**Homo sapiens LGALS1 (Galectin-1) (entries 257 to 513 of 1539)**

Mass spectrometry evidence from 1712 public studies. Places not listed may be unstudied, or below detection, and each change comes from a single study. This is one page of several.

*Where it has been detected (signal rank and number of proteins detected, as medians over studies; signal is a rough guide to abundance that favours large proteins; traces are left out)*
* DU145 cells	no. 100 of 6200 (2 studies, 49 to 160)
* HPAC cells	no. 62 of 2200 (2 studies, 43 to 80)
* uterosacral ligament	no. 39 of 870 (1 study)
* OKF6/TERT1 cells	no. 85 of 4100 (1 study)
* peripheral nerve	no. 28 of 450 (1 study)
* keratinocytes	no. 85 of 4100 (6 studies, 23 to 1200)
* skin mast cells	no. 72 of 2900 (1 study)
* endometrial stromal cells	no. 48 of 1300 (1 study)
* peripheral blood mononuclear cells	no. 100 of 5900 (5 studies, 55 to 1100)
* HFE145 cells	no. 66 of 2400 (1 study)
* T24 cells	no. 75 of 3000 (3 studies, 37 to 110)
* pancreatic stellate cells	no. 72 of 2600 (2 studies, 15 to 130)
* peripheral blood leukocytes	no. 89 of 4100 (1 study)
* ACHN cells	no. 82 of 3400 (1 study)
* cartilage chondrocytes	no. 78 of 3100 (1 study)
* KMS-34 cells	no. 96 of 4700 (1 study)
* HFFF2 cells (Homo sapiens with Human betaherpesvirus 5)	no. 120 of 6800 (1 study)
* lymph node	no. 64 of 2000 (1 study)
* EOL-1 cells	no. 110 of 5900 (1 study)
* high-grade glioma	no. 84 of 3500 (2 studies, 48 to 120)
* infrarenal aorta	no. 70 of 2300 (1 study)
* Caki-1 cells	no. 68 of 2200 (3 studies, 22 to 79)
* iPSC-derived endothelial cells	no. 120 of 6700 (1 study)
* JHOC-5 cells	no. 120 of 6900 (2 studies, 67 to 170)
* SUM159PT cells	no. 110 of 5600 (6 studies, 22 to 1000)
* gastric cancer cell lines	no. 130 of 7500 (1 study)
* trigeminal ganglion	no. 72 of 2300 (1 study)
* pancreatic tumor stroma	no. 66 of 1900 (1 study)
* HPDE cells	no. 76 of 2500 (1 study)
* hTERT-BJ-5ta fibroblasts	no. 73 of 2300 (1 study)
* SK-N-BE(2)-C cells	no. 100 of 4700 (1 study)
* Hs 766T cells	no. 75 of 2400 (2 studies, 74 to 76)
* muscle-tendon tissue	no. 84 of 3000 (1 study)
* MFM223 and MDA-MB-231 cells	no. 130 of 6900 (1 study)
* luminal progenitor cells	no. 120 of 5800 (1 study)
* OCI-AML3 cells	no. 100 of 4300 (3 studies, 87 to 130)
* prostate	no. 78 of 2500 (5 studies, 25 to 290)
* thoracic aorta	no. 130 of 6800 (1 study)
* WI-38 cells	no. 79 of 2500 (1 study)
* UT-7 cells	no. 120 of 5900 (1 study)
* trophoblast stem cells	no. 110 of 5200 (2 studies, 63 to 170)
* vertebra	no. 120 of 5700 (1 study)
* mobilized peripheral blood CD34+ cells	no. 140 of 8300 (1 study)
* seminal vesicle	no. 68 of 1800 (1 study)
* pluripotent stem cells	no. 120 of 5600 (1 study)
* gingival epithelial cells	no. 54 of 1100 (1 study)
* lens	no. 48 of 880 (2 studies, 26 to 69)
* differentiated SH-SY5Y cells	no. 59 of 1300 (1 study)
* IGROV1 cells	no. 120 of 5200 (1 study)
* medulla oblongata	no. 88 of 2900 (1 study)
* lung	no. 88 of 2900 (12 studies, middle half 44 to 140)
* RH36 cells	no. 110 of 4300 (1 study)
* astrocytes (Homo sapiens with Human immunodeficiency virus 1 with Severe acute respiratory syndrome coronavirus 2)	no. 120 of 5600 (1 study)
* SKOV3-IP1 cells	no. 130 of 6300 (1 study)
* adipose tissue mast cells	no. 91 of 3000 (1 study)
* MEL202 R625G-DEG cells	no. 150 of 7900 (1 study)
* intracellular in epithelial cells (Pseudomonas aeruginosa with Homo sapiens)	no. 110 of 4200 (1 study)
* NCI-H23 cells	no. 120 of 5400 (2 studies, 90 to 160)
* SH-SY5Y cells	no. 140 of 7100 (16 studies, middle half 39 to 330)
* fibroblastic foci	no. 77 of 2000 (2 studies, 50 to 100)
* paraganglioma	no. 100 of 3500 (1 study)
* DAOY cells	no. 130 of 5900 (2 studies, 18 to 250)
* SCaBER cells	no. 130 of 5400 (1 study)
* amnion	no. 81 of 2100 (1 study)
* LP-1 cells	no. 160 of 8100 (1 study)
* CCRF-CEM cells	no. 110 of 3600 (1 study)
* AML blasts	no. 140 of 5800 (2 studies, 98 to 170)
* skin tumor	no. 110 of 3500 (2 studies, 34 to 180)
* glioblastoma	no. 110 of 3400 (8 studies, middle half 67 to 150)
* HMy2.C1R cells	no. 160 of 7700 (1 study)
* peripheral blood leukemia cells	no. 140 of 5600 (3 studies, 100 to 250)
* CD34+ hematopoietic stem/progenitor cells	no. 150 of 7000 (1 study)
* dermal lymphatic endothelial cells	no. 120 of 4600 (1 study)
* H1688 cells	no. 86 of 2200 (1 study)
* NBL-S cells	no. 120 of 3900 (1 study)
* granulosa cells	no. 120 of 4000 (4 studies, 33 to 200)
* terminal ileum	no. 73 of 1500 (1 study)
* cultured breast cell line	no. 160 of 6900 (1 study)
* HCT116 cells	no. 130 of 5100 (34 studies, middle half 84 to 250)
* renal proximal tubular epithelial cells	no. 160 of 7500 (1 study)
* renal proximal tubular epithelial cells (Homo sapiens with BK polyomavirus)	no. 160 of 7500 (1 study)
* decidua	no. 82 of 1900 (1 study)
* MelJuSo cells	no. 130 of 5000 (2 studies, 68 to 200)
* U-937 cells	no. 130 of 4900 (7 studies, 48 to 440)
* NCI-H929 cells	no. 180 of 8500 (1 study)
* PEER cells	no. 110 of 3400 (1 study)
* brainstem	no. 120 of 4000 (1 study)
* monocytes (Homo sapiens with Zika virus)	no. 100 of 2800 (1 study)
* bone marrow	no. 120 of 3800 (2 studies, 100 to 140)
* cultured cancer cells	no. 180 of 8300 (1 study)
* epiretinal membrane	no. 67 of 1200 (1 study)
* HFE cells	no. 81 of 1700 (1 study)
* LM3 cells	no. 140 of 5300 (1 study)
* oral squamous cell carcinoma	no. 130 of 4600 (1 study)
* skull	no. 130 of 4200 (2 studies, 85 to 170)
* induced regulatory T cells	no. 120 of 3500 (1 study)
* SU-DIPGXIII cells	no. 100 of 2600 (1 study)
* memory T cells	no. 150 of 5500 (1 study)
* glomeruli	no. 82 of 1600 (3 studies, 61 to 130)
* intrahepatic cholangiocarcinoma cell lines	no. 110 of 2700 (1 study)
* A549 cells	no. 160 of 6200 (30 studies, middle half 89 to 360)
* ascending colon	no. 100 of 2300 (1 study)
* SK-N-BE(2) cells	no. 170 of 6600 (2 studies, 40 to 300)
* MEG-01 cells	no. 180 of 7300 (2 studies, 40 to 320)
* MM6 cells	no. 160 of 5900 (1 study)
* iPSC-derived microglia	no. 150 of 4800 (4 studies, 46 to 580)
* HK-2 cells (Homo sapiens with Severe acute respiratory syndrome coronavirus 2)	no. 140 of 4300 (1 study)
* H4 neuroglioma cells	no. 130 of 3500 (1 study)
* cardiac microtissue	no. 130 of 3300 (1 study)
* colon	no. 120 of 2700 (11 studies, middle half 70 to 290)
* U1 cells (Homo sapiens with Human immunodeficiency virus 1)	no. 180 of 6400 (1 study)
* differentiated neural progenitor cells	no. 170 of 5900 (1 study)
* olfactory mucosa	no. 130 of 3300 (1 study)
* 2102Ep cells	no. 130 of 3200 (1 study)
* skeletal muscle	no. 110 of 2100 (17 studies, middle half 72 to 150)
* placental villi	no. 130 of 3200 (1 study)
* left atrium	no. 170 of 5300 (1 study)
* bone marrow plasma cells	no. 160 of 4900 (2 studies, 110 to 220)
* NB4 cells	no. 160 of 4900 (2 studies, 55 to 270)
* adrenal medulla	no. 120 of 2400 (1 study)
* oral squamous cell carcinoma tissue	no. 97 of 1700 (1 study)
* SW480 cells	no. 190 of 6500 (9 studies, middle half 110 to 390)
* lung fibroblasts on scaffold	no. 47 of 390 (1 study)
* type 2 skeletal muscle fibers	no. 100 of 1900 (1 study)
* Ewing sarcoma cells	no. 200 of 7300 (1 study)
* ovarian clear cell carcinoma cells	no. 190 of 6100 (1 study)
* lymph node perfusate	no. 92 of 1500 (1 study)
* SW620 cells	no. 170 of 5000 (6 studies, 45 to 2700)
* skin-derived mast cells	no. 150 of 4100 (1 study)
* AML cells	no. 190 of 6000 (3 studies, 110 to 330)
* skin	no. 100 of 1900 (16 studies, middle half 71 to 200)
* OVCAR-3 cells	no. 210 of 7300 (3 studies, 190 to 1700)
* placental villi (Homo sapiens with Zika virus)	no. 140 of 3200 (1 study)
* carotid atherosclerotic plaque	no. 140 of 3000 (2 studies, 32 to 240)
* SK-HEP-1 cells	no. 150 of 3600 (1 study)
* RD cells	no. 220 of 7700 (2 studies, 180 to 250)
* tooth dentine	no. 27 of 120 (1 study)
* iris	no. 130 of 2800 (1 study)
* sonicate fluid	no. 110 of 1900 (2 studies, 84 to 130)
* placenta	no. 100 of 1600 (3 studies, 95 to 400)
* HCC1937 cells	no. 160 of 4100 (1 study)
* endometrium	no. 160 of 4000 (1 study)
* low-grade serous ovarian cancer cells	no. 150 of 3400 (1 study)
* HK-2 cells	no. 170 of 4600 (2 studies, 4 to 340)
* transplanted colon organoids	no. 180 of 4700 (1 study)
* RPMI-8226 cells	no. 180 of 4900 (3 studies, 75 to 270)
* choroid plexus organoids	no. 200 of 6300 (1 study)
* nasal mucosa	no. 130 of 2400 (2 studies, 72 to 180)
* 1321N1 cells	no. 270 of 11000 (1 study)
* A549 cells (Homo sapiens with Severe acute respiratory syndrome coronavirus 2)	no. 170 of 4100 (4 studies, 92 to 240)
* A2780 cells	no. 200 of 6100 (4 studies, 59 to 240)
* pancreatic stroma	no. 120 of 2000 (1 study)
* pancreatic cancer cells	no. 210 of 6300 (3 studies, 61 to 980)
* OCI-AML2 cells	no. 190 of 5200 (2 studies, 93 to 300)
* dermis	no. 130 of 2300 (3 studies, 110 to 150)
* synovial membrane	no. 220 of 7000 (1 study)
* retina	no. 170 of 4100 (2 studies, 120 to 220)
* left ventricle	no. 190 of 5000 (5 studies, 87 to 390)
* MDA-MB-231-LM2 cells	no. 200 of 5600 (1 study)
* H1944 cells	no. 140 of 2700 (1 study)
* H460 cells	no. 190 of 4800 (2 studies, 28 to 350)
* placenta barrier model	no. 230 of 7000 (1 study)
* PL45 cells	no. 140 of 2500 (1 study)
* CD4+ CAR-T cells	no. 200 of 5100 (1 study)
* colon mucosa	no. 170 of 3700 (4 studies, 72 to 690)
* pancreatic tumor epithelium	no. 160 of 3200 (1 study)
* BxPC-3 cells	no. 150 of 2800 (4 studies, 83 to 190)
* AMO-1 cells	no. 180 of 3900 (2 studies, 55 to 300)
* HEL cells	no. 210 of 5500 (1 study)
* anus	no. 140 of 2600 (1 study)
* OV81.2 cells	no. 240 of 7200 (1 study)
* C-28/I2 cells	no. 180 of 3800 (1 study)
* carotid artery	no. 100 of 1200 (2 studies, 64 to 140)
* NCI-H838 cells	no. 160 of 3100 (1 study)
* colon cancer cells	no. 230 of 6100 (1 study)
* lung adenocarcinoma cells	no. 220 of 5600 (3 studies, 87 to 560)
* low-grade serous ovarian carcinoma cell lines	no. 220 of 5500 (1 study)
* A549 cells (Homo sapiens with Influenza A virus)	no. 250 of 7100 (4 studies, 120 to 400)
* SUIT-2 cells	no. 140 of 2300 (2 studies, 110 to 180)
* A431/CCKBR cells	no. 180 of 3500 (1 study)
* K029A cells	no. 240 of 6600 (1 study)
* parietal cortex	no. 180 of 3700 (1 study)
* epidermis	no. 130 of 1900 (3 studies, 87 to 650)
* glioblastoma tumor	no. 170 of 3100 (1 study)
* sural nerve	no. 92 of 920 (1 study)
* frontal cortex	no. 180 of 3500 (6 studies, 72 to 240)
* pelvis bone marrow	no. 230 of 5500 (1 study)
* pancreatic ductal adenocarcinoma cells	no. 120 of 1400 (1 study)
* OVSAHO cells	no. 220 of 5000 (1 study)
* pancreatic neuroendocrine neoplasm	no. 260 of 7000 (1 study)
* metastatic tumor	no. 140 of 2100 (1 study)
* urinary bladder	no. 170 of 3100 (2 studies, 69 to 280)
* metastatic pancreatic ductal adenocarcinoma tumor	no. 260 of 7000 (1 study)
* EA.hy926 cells	no. 280 of 7900 (2 studies, 44 to 520)
* mature scar	no. 120 of 1400 (1 study)
* lung tumor	no. 220 of 4700 (5 studies, 84 to 370)
* T cells	no. 190 of 3700 (5 studies, 11 to 2400)
* PSN1 cells	no. 300 of 8900 (1 study)
* amygdala	no. 130 of 1700 (1 study)
* breast	no. 150 of 2300 (6 studies, 29 to 270)
* ileum	no. 190 of 3500 (1 study)
* regulatory T cells	no. 180 of 3100 (1 study)
* left ventricle myocardium	no. 170 of 2700 (3 studies, 51 to 380)
* mitral valve	no. 140 of 1900 (2 studies, 82 to 200)
* right ventricle myocardium	no. 170 of 2600 (1 study)
* glomerulus	no. 140 of 1600 (6 studies, 100 to 200)
* UMRC-2 cells	no. 160 of 2400 (1 study)
* type 1 skeletal muscle fibers	no. 150 of 1900 (1 study)
* rectal cancer	no. 220 of 4000 (1 study)
* NB1 cells	no. 310 of 8300 (2 studies, 110 to 510)
* 3D intestinal model	no. 110 of 1100 (1 study)
* coronary artery	no. 100 of 880 (1 study)
* meningioma	no. 110 of 1100 (3 studies, 61 to 120)
* SNU-423 cells	no. 280 of 6600 (1 study)
* PNT1A cells	no. 260 of 5300 (1 study)
* Huh7 cells	no. 290 of 6700 (8 studies, middle half 150 to 1700)
* heart left ventricle	no. 200 of 3100 (5 studies, 100 to 300)
* K562 cells	no. 280 of 5900 (24 studies, middle half 180 to 490)
* A549-hACE2 cells	no. 300 of 6700 (1 study)
* mammary gland	no. 110 of 950 (1 study)
* LN-229 cells	no. 160 of 2000 (2 studies, 120 to 210)
* CFPAC-1 cells	no. 170 of 2200 (2 studies, 130 to 220)
* skeletal muscle fibers	no. 170 of 2200 (7 studies, 22 to 240)
* JeKo-1 cells	no. 280 of 5500 (1 study)
* glioma stem cells	no. 320 of 7000 (3 studies, 17 to 430)
* A549-hACE2 cells (Homo sapiens with Severe acute respiratory syndrome coronavirus 2)	no. 310 of 6700 (1 study)
* tonsil	no. 230 of 3600 (2 studies, 190 to 270)
* breast tumor	no. 220 of 3200 (9 studies, middle half 190 to 260)
* ERα-CALUX cells	no. 260 of 4700 (1 study)
* inner limiting membrane	no. 100 of 670 (1 study)
* thrombus	no. 190 of 2300 (1 study)
* cervical squamous cell carcinoma cells	no. 310 of 6300 (1 study)
* A431 cells	no. 310 of 6200 (4 studies, 13 to 440)
* T47D cells	no. 260 of 4300 (8 studies, middle half 150 to 590)
* OCI cells	no. 210 of 2900 (1 study)
* lung airway cells	no. 160 of 1500 (1 study)
* olfactory bulb	no. 220 of 3000 (2 studies, 150 to 300)
* entorhinal cortex	no. 280 of 4800 (1 study)
* UPMM2 cells	no. 220 of 3000 (1 study)
* liver spheroids	no. 250 of 3700 (2 studies, 120 to 370)
* MO3.13 cells	no. 180 of 2000 (3 studies, 110 to 590)
* SK-N-BE(2) cells (Homo sapiens with Human alphaherpesvirus 3)	no. 310 of 5600 (1 study)
* substantia nigra	no. 230 of 3200 (4 studies, 96 to 480)
* SCC61 cells	no. 240 of 3300 (1 study)
* UPMM3 cells	no. 240 of 3200 (1 study)
* palmar fascia	no. 53 of 160 (1 study)
* MSTO-211H spheroids	no. 80 of 360 (1 study)
* SK-BR-3 cells	no. 320 of 5600 (3 studies, 220 to 960)
* melanoma tumor	no. 220 of 2700 (1 study)
* UM-UC-3 cells	no. 280 of 4100 (2 studies, 47 to 500)
* temporal lobe	no. 260 of 3800 (1 study)
* medulloblastoma	no. 380 of 7700 (2 studies, 160 to 600)
* right atrium	no. 310 of 5200 (2 studies, 180 to 440)
* meninges	no. 230 of 2800 (2 studies, 130 to 320)
* organotypic epidermis	no. 360 of 6700 (1 study)
* cerebral cortex	no. 300 of 4600 (6 studies, 180 to 400)
* RS4;11 cells	no. 330 of 5800 (1 study)